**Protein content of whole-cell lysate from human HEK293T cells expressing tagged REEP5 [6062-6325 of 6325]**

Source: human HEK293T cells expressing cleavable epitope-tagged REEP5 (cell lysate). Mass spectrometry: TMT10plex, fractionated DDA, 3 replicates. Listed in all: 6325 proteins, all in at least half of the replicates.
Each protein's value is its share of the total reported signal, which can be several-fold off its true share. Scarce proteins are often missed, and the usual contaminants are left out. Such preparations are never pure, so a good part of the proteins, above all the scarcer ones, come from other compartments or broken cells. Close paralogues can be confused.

| rank | gene name | share (ppm) | usual location |
| --- | --- | --- | --- |
| 6062 | BID | 1.6 | cytoplasm and mitochondrion |
| 6063 | AURKA | 1.6 | cytoplasm and cytoskeleton |
| 6064 | GAL | 1.6 | secreted |
| 6065 | EID2 | 1.6 | nucleus |
| 6066 | NME4 | 1.6 | mitochondrion |
| 6067 | ZNF184 | 1.5 | nucleus |
| 6068 | TROAP | 1.5 | cytoplasm |
| 6069 | SPIRE1 | 1.5 | cytoplasm and cytoskeleton |
| 6070 | C6orf89 | 1.5 | Golgi and midbody |
| 6071 | FRRS1L | 1.5 | cell membrane and synapse |
| 6072 | PFDN5 | 1.5 | nucleus and cytoplasm |
| 6073 | CCNK | 1.5 | nucleus |
| 6074 | MAN2A2 | 1.5 | Golgi |
| 6075 | RMI1 | 1.5 | nucleus |
| 6076 | MCU | 1.5 | mitochondrion |
| 6077 | KIAA0232 | 1.5 |  |
| 6078 | DNAH1 | 1.5 | cytoplasm and cytoskeleton |
| 6079 | LIMK1 | 1.5 | cytoplasm and nucleus |
| 6080 | ASB3 | 1.5 | cytoplasm |
| 6081 | SLC30A6 | 1.5 | Golgi |
| 6082 | DCBLD2 | 1.5 | membrane |
| 6083 | PIGQ | 1.5 | membrane |
| 6084 | RBBP9 | 1.5 |  |
| 6085 | SPIN1 | 1.5 | nucleus and nucleolus |
| 6086 | GADD45GIP1 | 1.5 | mitochondrion and nucleus |
| 6087 | EGFL7 | 1.4 | secreted and extracellular space |
| 6088 | MOCOS | 1.4 |  |
| 6089 | SNX25 | 1.4 | endosome membrane |
| 6090 | TRUB2 | 1.4 | mitochondrion |
| 6091 | TMC7 | 1.4 | membrane |
| 6092 | MYO10 | 1.4 | cytoplasm and cytosol |
| 6093 | MAP3K15 | 1.4 |  |
| 6094 | ZNRF3 | 1.4 | cell membrane |
| 6095 | DLC1 | 1.4 | cytoplasm and cell junction |
| 6096 | TET2 | 1.4 | nucleus and chromosome |
| 6097 | NEMP2 | 1.4 | nucleus |
| 6098 | GPC2 | 1.4 | cell membrane and secreted |
| 6099 | BAG4 | 1.4 | cytoplasm |
| 6100 | C1GALT1C1 | 1.4 | membrane |
| 6101 | RASAL2 | 1.4 |  |
| 6102 | ACTR5 | 1.4 | nucleus and cytoplasm |
| 6103 | NETO2 | 1.4 | membrane |
| 6104 | ALKBH2 | 1.4 | nucleus and nucleolus |
| 6105 | XIAP | 1.4 | cytoplasm and nucleus |
| 6106 | SLC18B1 | 1.4 | cytoplasmic vesicle and secretory vesicle membrane |
| 6107 | AFF1 | 1.4 | nucleus |
| 6108 | GRID1 | 1.4 | postsynaptic cell membrane |
| 6109 | ZNF280C | 1.4 | nucleus |
| 6110 | SMOC1 | 1.4 | secreted and extracellular space |
| 6111 | EMILIN2 | 1.4 | secreted and extracellular space |
| 6112 | PCYOX1L | 1.4 | secreted |
| 6113 | MRPL10 | 1.4 | mitochondrion |
| 6114 | HOOK2 | 1.4 | cytoplasm and cytoskeleton |
| 6115 | HDAC7 | 1.4 | nucleus and cytoplasm |
| 6116 | MTUS1 | 1.4 | mitochondrion and Golgi |
| 6117 | SLC10A4 | 1.4 | cell membrane |
| 6118 | PER1 | 1.4 | nucleus and cytoplasm |
| 6119 | DDAH1 | 1.3 |  |
| 6120 | CENPP | 1.3 | nucleus and chromosome |
| 6121 | ESRRA | 1.3 | nucleus and cytoplasm |
| 6122 | PLTP | 1.3 | secreted and nucleus |
| 6123 | LGALS1 | 1.3 | secreted and extracellular space |
| 6124 | MAPK8IP1 | 1.3 | cytoplasm and perinuclear region |
| 6125 | HOMEZ | 1.3 | nucleus |
| 6126 | PCCB | 1.3 | mitochondrion |
| 6127 | ZRANB1 | 1.3 | cytoplasm and nucleus |
| 6128 | PHRF1 | 1.3 |  |
| 6129 | MARF1 | 1.3 | peroxisome |
| 6130 | PSME1 | 1.3 |  |
| 6131 | PDPK1 | 1.3 | cytoplasm and nucleus |
| 6132 | TRIM37 | 1.3 | chromosome and cytoplasm |
| 6133 | TARDBP | 1.3 | nucleus and cytoplasm |
| 6134 | TYW5 | 1.3 |  |
| 6135 | ALG10 | 1.3 | endoplasmic reticulum |
| 6136 | FNBP1L | 1.3 | cytoplasm and cytoskeleton |
| 6137 | PHLPP1 | 1.3 | cytoplasm and membrane |
| 6138 | RBL2 | 1.3 | nucleus |
| 6139 | ZNF658 | 1.3 | nucleus |
| 6140 | ELK1 | 1.3 | nucleus |
| 6141 | EPHB2 | 1.3 | cell membrane and cell projection |
| 6142 | ZNF593 | 1.3 | nucleus and nucleolus |
| 6143 | PUS7L | 1.2 |  |
| 6144 | DTL | 1.2 | nucleus and cytoplasm |
| 6145 | APBA2 | 1.2 |  |
| 6146 | SLC35F1 | 1.2 | cytoplasmic vesicle and secretory vesicle |
| 6147 | MMAB | 1.2 | mitochondrion |
| 6148 | PARP16 | 1.2 | endoplasmic reticulum |
| 6149 | FLCN | 1.2 | lysosome and cytoplasm |
| 6150 | SIRT7 | 1.2 | nucleus and nucleolus |
| 6151 | CCDC71 | 1.2 |  |
| 6152 | ETHE1 | 1.2 | cytoplasm and nucleus |
| 6153 | MRPL40 | 1.2 | mitochondrion |
| 6154 | ERAP1 | 1.2 | endoplasmic reticulum |
| 6155 | TP73 | 1.2 | nucleus and cytoplasm |
| 6156 | AVL9 | 1.2 | recycling endosome and membrane |
| 6157 | SDCCAG8 | 1.2 | cytoplasm and cytoskeleton |
| 6158 | SLC2A13 | 1.2 | cell membrane |
| 6159 | PSRC1 | 1.2 | cytoplasm and cytoskeleton |
| 6160 | PPP1R12B | 1.2 | cytoplasm and cytoskeleton |
| 6161 | LMCD1 | 1.2 | cytoplasm and nucleus |
| 6162 | ZCCHC9 | 1.2 | nucleus and nucleolus |
| 6163 | CYP4F22 | 1.2 | endoplasmic reticulum and microsome membrane |
| 6164 | GRIP1 | 1.2 | cytoplasmic vesicle and perikaryon |
| 6165 | ZBTB24 | 1.2 | nucleus |
| 6166 | FOXO3 | 1.1 | cytoplasm and cytosol |
| 6167 | PHTF2 | 1.1 | membrane |
| 6168 | ARHGAP39 | 1.1 | nucleus |
| 6169 | ZNF330 | 1.1 | nucleus and nucleolus |
| 6170 | TMEM38A | 1.1 | sarcoplasmic reticulum membrane and nucleus |
| 6171 | TNFRSF21 | 1.1 | cell membrane |
| 6172 | PELI1 | 1.1 | chromosome |
| 6173 | CD151 | 1.1 | cell membrane |
| 6174 | UNC119 | 1.1 | cytoplasm and cytoskeleton |
| 6175 | FYTTD1 | 1.1 | nucleus and nucleoplasm |
| 6176 | STK32C | 1.1 |  |
| 6177 | TOX4 | 1.1 | nucleus and chromosome |
| 6178 | POLR2D | 1.1 | nucleus |
| 6179 | SPATA2L | 1.1 |  |
| 6180 | SDK1 | 1.1 | cell membrane and synapse |
| 6181 | ZCCHC12 | 1.1 |  |
| 6182 | ATG2A | 1.1 | preautophagosomal structure membrane and lipid droplet |
| 6183 | AMOTL2 | 1 | recycling endosome and cytoplasm |
| 6184 | TRPV4 | 1 | cell membrane and apical cell membrane |
| 6185 | DGKD | 1 | membrane and clathrin-coated pit |
| 6186 | CHMP1B | 1 | cytoplasm and cytosol |
| 6187 | FNTA | 1 |  |
| 6188 | ADIPOR1 | 1 | cell membrane |
| 6189 | NPDC1 | 1 | membrane |
| 6190 | ERCC2 | 1 | nucleus and cytoplasm |
| 6191 | PLBD2 | 0.98 | lysosome |
| 6192 | SEMA4B | 0.98 | membrane |
| 6193 | BTBD10 | 0.97 | nucleus and cytoplasm |
| 6194 | ZNF70 | 0.97 | nucleus |
| 6195 | C1orf52 | 0.97 |  |
| 6196 | IQCE | 0.97 | cell projection and cilium membrane |
| 6197 | APPBP2 | 0.97 | nucleus and cytoplasm |
| 6198 | CNTNAP1 | 0.96 | membrane and cell junction |
| 6199 | R3HCC1L | 0.96 |  |
| 6200 | FKBPL | 0.96 |  |
| 6201 | GNAZ | 0.96 | membrane |
| 6202 | NEIL2 | 0.95 | nucleus |
| 6203 | LMF1 | 0.95 | endoplasmic reticulum |
| 6204 | DIP2C | 0.95 |  |
| 6205 | ZNF865 | 0.93 | nucleus |
| 6206 | DIPK1A | 0.93 | endoplasmic reticulum |
| 6207 | MTARC2 | 0.92 | mitochondrion and peroxisome |
| 6208 | EIF2AK1 | 0.89 |  |
| 6209 | KCNA3 | 0.89 | cell membrane and cytoplasm |
| 6210 | SZT2 | 0.88 | lysosome and peroxisome |
| 6211 | CSPG4 | 0.88 | cell membrane and apical cell membrane |
| 6212 | TSPAN7 | 0.88 | membrane |
| 6213 | GIGYF1 | 0.88 |  |
| 6214 | GORAB | 0.87 | cytoplasm and Golgi |
| 6215 | LSM14B | 0.86 | cytoplasm and cytoplasmic ribonucleoprotein granule |
| 6216 | ZNF771 | 0.84 | nucleus |
| 6217 | NR2F6 | 0.84 | nucleus |
| 6218 | C17orf75 | 0.83 | Golgi and cytoplasmic vesicle |
| 6219 | LRRC8D | 0.83 | cell membrane and endoplasmic reticulum |
| 6220 | RNF167 | 0.82 | lysosome and endosome membrane |
| 6221 | ITGB5 | 0.82 | cell membrane |
| 6222 | FADS2 | 0.82 | endoplasmic reticulum |
| 6223 | COQ7 | 0.81 | mitochondrion and nucleus |
| 6224 | CAMK2B | 0.8 | cytoplasm and cytoskeleton |
| 6225 | FAM171A2 | 0.8 | membrane |
| 6226 | COMMD3 | 0.8 | cytoplasm and nucleus |
| 6227 | HOXA5 | 0.8 | nucleus |
| 6228 | CCSER1 | 0.79 |  |
| 6229 | CSPG5 | 0.79 | cell membrane and synaptic cell membrane |
| 6230 | FGFR1OP2 | 0.79 | cytoplasm |
| 6231 | ZNF574 | 0.79 | nucleus |
| 6232 | TMEM67 | 0.78 | cell membrane and endoplasmic reticulum |
| 6233 | RSPRY1 | 0.78 | secreted |
| 6234 | NUDT19 | 0.78 | peroxisome |
| 6235 | LRCH2 | 0.77 |  |
| 6236 | METTL15 | 0.77 | mitochondrion |
| 6237 | DUSP12 | 0.76 | nucleus and cytoplasm |
| 6238 | ARRB2 | 0.76 | cytoplasm and nucleus |
| 6239 | ZFTRAF1 | 0.76 | cytoplasm and perinuclear region |
| 6240 | RASSF8 | 0.75 |  |
| 6241 | GPRC5B | 0.75 | cell membrane and cytoplasmic vesicle membrane |
| 6242 | RBP1 | 0.74 | cytoplasm and lipid droplet |
| 6243 | RNF185 | 0.74 | mitochondrion and endoplasmic reticulum |
| 6244 | TRAF6 | 0.73 | cytoplasm and cell cortex |
| 6245 | SAP130 | 0.73 | nucleus |
| 6246 | OGFR | 0.73 | cytoplasm and nucleus |
| 6247 | ABCA3 | 0.72 | endosome and multivesicular body membrane |
| 6248 | GXYLT2 | 0.72 | membrane |
| 6249 | SLC6A9 | 0.71 | cell membrane |
| 6250 | SNAPC4 | 0.7 | nucleus |
| 6251 | RERE | 0.7 | nucleus |
| 6252 | QSOX1 | 0.7 | Golgi and secreted |
| 6253 | MRPL55 | 0.7 | mitochondrion |
| 6254 | ZMAT5 | 0.69 | nucleus |
| 6255 | SV2A | 0.69 | presynapse and cytoplasmic vesicle |
| 6256 | RUSC1 | 0.69 | cytoplasm and nucleus |
| 6257 | NBEAL2 | 0.67 | endoplasmic reticulum |
| 6258 | HAX1 | 0.67 | mitochondrion and endoplasmic reticulum |
| 6259 | ELOVL2 | 0.66 | endoplasmic reticulum |
| 6260 | TMEM59L | 0.66 | Golgi |
| 6261 | WDR76 | 0.66 |  |
| 6262 | CROT | 0.65 | peroxisome |
| 6263 | DLGAP4 | 0.65 | membrane |
| 6264 | FMNL3 | 0.65 | cytoplasm and cell membrane |
| 6265 | MTNAP1 | 0.64 | mitochondrion |
| 6266 | PMM1 | 0.64 | cytoplasm |
| 6267 | MRPS14 | 0.64 | mitochondrion |
| 6268 | KDM6A | 0.63 | nucleus |
| 6269 | GARRE1 | 0.63 | cytoplasm and p-body |
| 6270 | PHF23 | 0.62 | nucleus and cytoplasm |
| 6271 | RESF1 | 0.62 | nucleus |
| 6272 | ZNF407 | 0.62 | nucleus |
| 6273 | PLXDC2 | 0.61 | membrane |
| 6274 | CMTM4 | 0.61 | membrane |
| 6275 | FMN2 | 0.6 | cytoplasm and cytoskeleton |
| 6276 | SEMA3F | 0.6 | secreted |
| 6277 | PLEKHA1 | 0.6 | cytoplasm and cell membrane |
| 6278 | TBC1D22A | 0.6 |  |
| 6279 | ERICH5 | 0.59 |  |
| 6280 | TMEM165 | 0.59 | Golgi |
| 6281 | GID4 | 0.59 |  |
| 6282 | TADA2B | 0.58 | nucleus |
| 6283 | R3HDM1 | 0.58 |  |
| 6284 | COG8 | 0.57 | Golgi |
| 6285 | TMEM163 | 0.57 | cytoplasmic vesicle and secretory vesicle |
| 6286 | TPRN | 0.56 | cell projection and stereocilium |
| 6287 | NCOA7 | 0.55 | nucleus |
| 6288 | ZIC2 | 0.55 | nucleus and cytoplasm |
| 6289 | CDR2L | 0.55 |  |
| 6290 | C18orf21 | 0.55 |  |
| 6291 | CTDSPL | 0.54 | nucleus |
| 6292 | EVC | 0.54 | cell membrane and cytoplasm |
| 6293 | WDR59 | 0.53 | lysosome |
| 6294 | TNRC6A | 0.51 | cytoplasm and p-body |
| 6295 | BAHCC1 | 0.51 |  |
| 6296 | FLT1 | 0.51 | cell membrane and endosome |
| 6297 | E4F1 | 0.5 | nucleus and nucleoplasm |
| 6298 | FUT11 | 0.49 | endoplasmic reticulum |
| 6299 | FAM219B | 0.49 |  |
| 6300 | PBX1 | 0.49 | nucleus |
| 6301 | TUFT1 | 0.47 | secreted |
| 6302 | ZNF384 | 0.46 | nucleus |
| 6303 | ZKSCAN2 | 0.45 | nucleus |
| 6304 | ZNF3 | 0.45 | nucleus |
| 6305 | BMP7 | 0.45 | secreted |
| 6306 | HASPIN | 0.43 | nucleus and chromosome |
| 6307 | FN1 | 0.42 | secreted and extracellular space |
| 6308 | TMEM79 | 0.41 | lysosome and Golgi |
| 6309 | LAMA3 | 0.39 | secreted and extracellular space |
| 6310 | CUL9 | 0.38 | cytoplasm |
| 6311 | MUS81 | 0.38 | nucleus and nucleolus |
| 6312 | XBP1 | 0.37 | endoplasmic reticulum and nucleus |
| 6313 | SUMF1 | 0.37 | endoplasmic reticulum |
| 6314 | SSH1 | 0.36 | cytoplasm and cytoskeleton |
| 6315 | MFSD4B | 0.35 | apical cell membrane |
| 6316 | HSPG2 | 0.35 | secreted and extracellular space |
| 6317 | SMIM13 | 0.34 | membrane |
| 6318 | PKP1 | 0.32 | cell junction and desmosome |
| 6319 | UBFD1 | 0.31 |  |
| 6320 | FAM171B | 0.3 | cytoplasmic granule and membrane |
| 6321 | MEGF10 | 0.28 | cell membrane and cell projection |
| 6322 | FUT4 | 0.25 | Golgi |
| 6323 | FSTL1 | 0.23 | secreted |
| 6324 | ADAMTS17 | 0.23 | secreted and extracellular space |
| 6325 | SLC24A1 | 0.19 | cell membrane |